**Mus musculus Usp9x (Ubiquitin carboxyl-terminal hydrolase 9X) (entries 1 to 231 of 462)**

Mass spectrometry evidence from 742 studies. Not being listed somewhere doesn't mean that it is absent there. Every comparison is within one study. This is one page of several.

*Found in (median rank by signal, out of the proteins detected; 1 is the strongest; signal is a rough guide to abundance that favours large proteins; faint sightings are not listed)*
  cortical astrocytes | rank 61 of 6500 (1 study)
  MH22a cells | rank 75 of 6300 (1 study)
  B16-F10 cells | rank 100 of 7400 (1 study)
  NSC-34 cells | rank 100 of 6300 (1 study)
  reticulocytes | rank 69 of 2000 (1 study)
  lens fiber cells | rank 80 of 2300 (1 study)
  ML-1 cells | rank 150 of 7000 (1 study)
  B16 cells | rank 140 of 5600 (1 study)
  N9 microglia | rank 160 of 6300 (1 study)
  embryo head | rank 180 of 7400 (1 study)
  cortical neurons (Mus musculus with West Nile virus) | rank 230 of 4800 (1 study)
  germinal vesicle oocytes | rank 220 of 3800 (2 studies, 170 to 260)
  2-cell embryo | rank 150 of 1800 (2 studies, 140 to 160)
  1-cell embryo | rank 160 of 2000 (2 studies, 140 to 180)
  metaphase II oocytes | rank 150 of 1600 (1 study)
  activated CD4+ T cells | rank 260 of 4600 (2 studies, 240 to 290)
  4-cell embryo | rank 170 of 1700 (4 studies, 150 to 470)
  gastruloids | rank 310 of 5000 (1 study)
  8-cell embryo | rank 190 of 1900 (4 studies, 150 to 540)
  lung fibroblasts | rank 380 of 7100 (1 study)
  late 2-cell embryo | rank 360 of 5200 (2 studies, 260 to 460)
  MII oocytes | rank 320 of 3800 (4 studies, 210 to 410)
  late 1-cell embryo | rank 380 of 5200 (2 studies, 290 to 470)
  medial prefrontal cortex | rank 260 of 2400 (1 study)
  prefrontal cortex | rank 410 of 5600 (4 studies, 130 to 570)
  lymph node T cells | rank 460 of 7000 (1 study)
  spinal cord neural stem cells | rank 400 of 5400 (1 study)
  LLC cells | rank 410 of 5500 (1 study)
  B cells | rank 490 of 6800 (2 studies, 110 to 870)
  forebrain | rank 520 of 7600 (1 study)
  neocortex | rank 440 of 5100 (1 study)
  glomeruli | rank 600 of 9700 (1 study)
  diaphragm | rank 480 of 6100 (1 study)
  pancreas | rank 510 of 7000 (3 studies, 67 to 1700)
  lens | rank 340 of 3100 (2 studies, 190 to 500)
  full-grown oocytes | rank 350 of 3200 (2 studies, 220 to 480)
  liver sinusoidal endothelial cells | rank 500 of 6500 (1 study)
  preosteoclasts | rank 470 of 5600 (1 study)
  oocytes | rank 290 of 2000 (7 studies, 150 to 670)
  spinal cord stem cell cultures | rank 460 of 4900 (1 study)
  skin fibroblasts | rank 490 of 5400 (1 study)
  spermatocytes | rank 580 of 7000 (1 study)
  alveolar type 2 cells | rank 420 of 3700 (1 study)
  fibroblasts | rank 570 of 6400 (2 studies, 330 to 800)
  thalamus | rank 510 of 5200 (2 studies, 160 to 860)
  iKras PDAC cells | rank 540 of 5100 (1 study)
  spermatogonia | rank 600 of 5900 (2 studies, 460 to 750)
  embryo | rank 580 of 5400 (2 studies, 410 to 760)
  alveolar macrophages | rank 510 of 4000 (1 study)
  podocytes | rank 600 of 5500 (2 studies, 430 to 770)
  somites | rank 720 of 7500 (1 study)
  anterior presomitic mesoderm | rank 720 of 7500 (1 study)
  AML12 cells | rank 540 of 4100 (3 studies, 420 to 1000)
  Th2 cells | rank 730 of 7200 (2 studies, 580 to 880)
  cortico-hippocampal neurons | rank 540 of 3800 (1 study)
  posterior presomitic mesoderm | rank 750 of 7400 (1 study)
  mini-oocytes | rank 690 of 6000 (1 study)
  testis | rank 660 of 5500 (8 studies, middle half 410 to 820)
  ventral tegmental area | rank 510 of 3200 (1 study)
  activated B cells | rank 800 of 7800 (2 studies, 590 to 1000)
  pericytes | rank 650 of 5000 (1 study)
  colon epithelium (Mus musculus with Citrobacter rodentium) | rank 740 of 6300 (1 study)
  MutuDC cells | rank 760 of 6400 (1 study)
  lung tumor | rank 680 of 5000 (2 studies, 560 to 800)
  intestinal epithelial cells | rank 840 of 7300 (1 study)
  brain | rank 660 of 4400 (43 studies, middle half 330 to 1100)
  E0771 cells | rank 770 of 6000 (1 study)
  head | rank 750 of 5800 (1 study)
  activated splenocytes | rank 710 of 5000 (1 study)
  colon epithelial cells | rank 690 of 4700 (5 studies, 360 to 2300)
  cortical neurons | rank 700 of 4900 (9 studies, middle half 370 to 900)
  hepatoma cells | rank 940 of 8600 (1 study)
  ileum | rank 790 of 6100 (1 study)
  peritoneal mast cells | rank 700 of 4700 (1 study)
  LM3 cells | rank 790 of 5800 (1 study)
  gastric epithelial cells | rank 720 of 4400 (1 study)
  AML cells | rank 820 of 5600 (1 study)
  embryonic stem cells | rank 780 of 5000 (25 studies, middle half 440 to 1100)
  CLU177 cells | rank 710 of 4100 (1 study)
  CD4+ T cells | rank 960 of 7100 (7 studies, 400 to 2800)
  morula | rank 560 of 2400 (4 studies, 250 to 1100)
  proximal colon | rank 880 of 5900 (1 study)
  distal colon | rank 890 of 6000 (1 study)
  MPC3 cells | rank 580 of 2500 (1 study)
  mixed forebrain culture | rank 660 of 3300 (1 study)
  bEnd.3 cells | rank 850 of 5300 (2 studies, 640 to 1000)
  synovial fluid cells | rank 650 of 3100 (1 study)
  striatum | rank 860 of 5400 (8 studies, middle half 630 to 1300)
  cultured hippocampal neurons | rank 780 of 4400 (1 study)
  aortic arch | rank 480 of 1700 (1 study)
  midbrain | rank 830 of 5100 (1 study)
  hippocampal slice culture | rank 490 of 1800 (1 study)
  spleen B cells | rank 900 of 5900 (2 studies, 870 to 940)
  pluripotent stem cells | rank 990 of 7000 (1 study)
  liver endothelial cells | rank 760 of 4100 (1 study)
  bone marrow neutrophils | rank 760 of 4000 (3 studies, 620 to 2100)
  muscle | rank 720 of 3500 (2 studies, 680 to 750)
  cardiomyocytes | rank 760 of 3900 (2 studies, 530 to 990)
  retinal progenitor cells | rank 840 of 4700 (1 study)
  naive CD4+ T cells | rank 720 of 3500 (4 studies, 510 to 1600)
  bone marrow | rank 970 of 6200 (3 studies, 950 to 1300)
  blood progenitor cells | rank 1100 of 8300 (1 study)
  hippocampus | rank 810 of 4200 (44 studies, middle half 540 to 1200)
  ovary | rank 1000 of 6900 (2 studies, 780 to 1300)
  cerebral cortex | rank 880 of 4800 (14 studies, middle half 370 to 1200)
  tail tendon | rank 620 of 2300 (1 study)
  C2C12 cells | rank 1000 of 6100 (2 studies, 890 to 1100)
  T cells | rank 1000 of 6100 (3 studies, 700 to 1600)
  oocytes and preimplantation embryos | rank 670 of 2600 (1 study)
  paw skin | rank 1100 of 6900 (2 studies, 620 to 1600)
  kidney medullary cells | rank 860 of 4200 (1 study)
  hippocampal neurons | rank 1100 of 7300 (2 studies, 430 to 1800)
  muscle satellite cells | rank 690 of 2700 (1 study)
  visceral adipose tissue | rank 1300 of 8700 (1 study)
  neural retina | rank 1100 of 6200 (2 studies, 730 to 1400)
  subcutaneous adipose tissue | rank 1300 of 8700 (1 study)
  astrocytes | rank 1100 of 6800 (2 studies, 910 to 1400)
  Ba/F3 cells | rank 970 of 4900 (3 studies, 780 to 1300)
  cytotoxic T cells | rank 1100 of 6600 (5 studies, 840 to 1100)
  peritoneal exudate cells | rank 960 of 4700 (1 study)
  reprogrammed hepatocytes | rank 860 of 3800 (1 study)
  tenocytes | rank 1100 of 6200 (1 study)
  lung adenocarcinoma cells | rank 1000 of 5500 (1 study)
  cardiac endothelial cells | rank 650 of 2100 (1 study)
  colon (Mus musculus with Citrobacter rodentium) | rank 970 of 4700 (1 study)
  NCU10K cells | rank 850 of 3600 (1 study)
  neural progenitor cells | rank 990 of 4600 (2 studies, 650 to 1300)
  primary neurons | rank 1400 of 9200 (1 study)
  kidney glomerulus | rank 1400 of 8800 (1 study)
  Hepa 1-6 cells | rank 1300 of 7800 (1 study)
  spleen | rank 1200 of 6300 (12 studies, middle half 710 to 1800)
  corpus callosum | rank 1100 of 5100 (2 studies, 520 to 1700)
  lung neutrophils | rank 970 of 4000 (2 studies, 690 to 1300)
  forebrain excitatory neurons | rank 1100 of 4700 (1 study)
  quadriceps muscle | rank 860 of 3100 (3 studies, 730 to 1800)
  neuroblastoma tumor | rank 1400 of 8200 (2 studies, 1100 to 1700)
  blood basophils | rank 960 of 3700 (1 study)
  bone marrow pro/pre-B cells | rank 1000 of 4200 (1 study)
  dorsal root ganglion | rank 1400 of 7900 (3 studies, 180 to 1400)
  cardiac outflow tract | rank 1300 of 6200 (1 study)
  mesangial cells | rank 950 of 3500 (1 study)
  rectus femoris muscle | rank 830 of 2700 (1 study)
  bone marrow-derived macrophages | rank 1100 of 4300 (12 studies, middle half 790 to 1900)
  hypothalamus | rank 1000 of 3900 (9 studies, middle half 780 to 1200)
  submandibular gland | rank 1000 of 3900 (1 study)
  embryonic cerebral cortex | rank 1300 of 6200 (2 studies, 960 to 1600)
  bone marrow inflammatory monocytes | rank 1400 of 6700 (1 study)
  pancreatic islets | rank 1300 of 5700 (6 studies, 830 to 1800)
  intestine | rank 1500 of 7600 (3 studies, 710 to 3700)
  spleen T cells | rank 970 of 3300 (1 study)
  naive CD8+ T cells | rank 1200 of 4700 (2 studies, 1100 to 1300)
  round spermatids | rank 1300 of 6100 (2 studies, 880 to 1800)
  embryonic fibroblasts | rank 1200 of 4800 (26 studies, middle half 610 to 1500)
  epididymal white adipose tissue | rank 1300 of 5500 (4 studies, 700 to 2000)
  sciatic nerve | rank 1400 of 6400 (5 studies, 380 to 2500)
  sublingual gland | rank 1100 of 3900 (1 study)
  stomach | rank 1500 of 7700 (3 studies, 1200 to 2300)
  CGR8 cells | rank 1300 of 6000 (1 study)
  kidney | rank 1300 of 5200 (21 studies, middle half 1100 to 2000)
  glomerular endothelial cells | rank 1100 of 4000 (1 study)
  spinal cord macrophages | rank 1600 of 8400 (1 study)
  cortex | rank 1000 of 3400 (4 studies, 580 to 1600)
  thoracic aorta | rank 1600 of 7900 (1 study)
  cortical GFP-negative cells | rank 1100 of 3900 (2 studies, 650 to 1600)
  brainstem | rank 1300 of 5000 (2 studies, 1200 to 1400)
  liver | rank 1300 of 5100 (75 studies, middle half 730 to 1900)
  Paneth cells | rank 1200 of 4600 (1 study)
  hepatocytes | rank 1500 of 6600 (3 studies, 440 to 3700)
  MEF cells | rank 1300 of 5100 (1 study)
  MIN6 cells | rank 1400 of 5600 (2 studies, 380 to 2400)
  Pfa1 cells | rank 1200 of 4100 (1 study)
  Th17 cells | rank 1300 of 4600 (2 studies, 720 to 1800)
  cortical cultures | rank 1200 of 4200 (1 study)
  cortical cultures (Mus musculus with Human alphaherpesvirus 1) | rank 1200 of 4100 (1 study)
  monocytic MDSCs | rank 810 of 1900 (1 study)
  microglia | rank 1500 of 6000 (9 studies, middle half 1100 to 2700)
  immortalized macrophages | rank 1300 of 4900 (1 study)
  small intestine | rank 1500 of 6000 (2 studies, 1400 to 1500)
  pre-B cells | rank 1100 of 3100 (1 study)
  KPK cells | rank 1200 of 3700 (1 study)
  retina | rank 1300 of 4500 (11 studies, middle half 440 to 1800)
  lung | rank 1500 of 5700 (18 studies, middle half 870 to 1900)
  Paneth cells (Mus musculus with Salmonella enterica) | rank 1300 of 4600 (1 study)
  mIMCD-3 cells | rank 1400 of 5100 (2 studies, 1000 to 1800)
  right atrium | rank 1500 of 5500 (2 studies, 1400 to 1500)
  suprachiasmatic nucleus | rank 770 of 1500 (1 study)
  left atrium | rank 1400 of 5300 (2 studies, 1400 to 1500)
  preMegE bone marrow progenitors | rank 1300 of 4200 (1 study)
  small cell lung cancer cells | rank 1500 of 5700 (1 study)
  TtT/GF cells | rank 900 of 2000 (1 study)
  medial forebrain bundle | rank 790 of 1500 (1 study)
  nucleus accumbens | rank 850 of 1700 (4 studies, 770 to 950)
  pancreatic epithelial cells | rank 1500 of 5400 (1 study)
  gonadal white adipocytes | rank 1800 of 7600 (1 study)
  sperm | rank 1400 of 4200 (3 studies, 960 to 1800)
  C2C12 myotubes | rank 1300 of 3700 (4 studies, 750 to 2300)
  Neuro-2a cells | rank 1500 of 5200 (2 studies, 1200 to 1900)
  ventral mesencephalon | rank 820 of 1500 (1 study)
  macrophages | rank 1600 of 5500 (2 studies, 1400 to 1800)
  thymus | rank 1900 of 7800 (3 studies, 1800 to 2200)
  marginal zone B cells | rank 1500 of 4900 (1 study)
  lineage-negative bone marrow cells | rank 1400 of 4000 (1 study)
  splenic marginal zone B cells | rank 1500 of 4900 (1 study)
  right ventricle | rank 1500 of 4900 (3 studies, 1300 to 1700)
  neural stem cells | rank 1400 of 4000 (3 studies, 1300 to 1400)
  glomerulus | rank 1400 of 4200 (3 studies, 1000 to 1600)
  triceps brachii muscle | rank 960 of 2000 (1 study)
  dentate gyrus | rank 1500 of 4700 (1 study)
  caudate putamen | rank 830 of 1500 (1 study)
  subcutaneous white adipose tissue | rank 1700 of 6100 (3 studies, 1200 to 2000)
  blastocyst | rank 1400 of 4300 (4 studies, 880 to 2500)
  adipose tissue | rank 1800 of 6500 (1 study)
  muscle-tendon junction | rank 1300 of 3400 (1 study)
  3T3-L1 adipocytes | rank 1200 of 3000 (1 study)
  gastrocnemius muscle | rank 1300 of 3400 (5 studies, 1200 to 1600)
  spinal cord | rank 1300 of 3400 (4 studies, 1000 to 1400)
  blood myeloid cells | rank 1700 of 6000 (1 study)
  NIH-3T3 cells | rank 1600 of 4900 (7 studies, 730 to 1900)
  preCFU-E bone marrow progenitors | rank 1500 of 4400 (1 study)
  frontal cortex | rank 1700 of 5400 (2 studies, 1500 to 1800)
  Pfa1 embryonic fibroblasts | rank 990 of 1900 (1 study)
  CD8+ T cells | rank 1800 of 6500 (14 studies, middle half 1200 to 2200)
  inhibitory forebrain neurons | rank 1400 of 3800 (1 study)
  skeletal muscle | rank 1300 of 3500 (14 studies, middle half 1000 to 1500)
  muscle stem cells | rank 1700 of 5900 (2 studies, 1200 to 2300)
  IMG microglial cells | rank 2000 of 7700 (2 studies, 1900 to 2200)
  large intestine | rank 2000 of 7300 (1 study)
  primary myoblasts | rank 1600 of 5000 (2 studies, 1400 to 1800)
  cerebellum | rank 1600 of 4500 (10 studies, middle half 1300 to 1800)
  cultured microglia | rank 1900 of 7000 (1 study)
  soleus muscle | rank 1600 of 4800 (5 studies, 940 to 1700)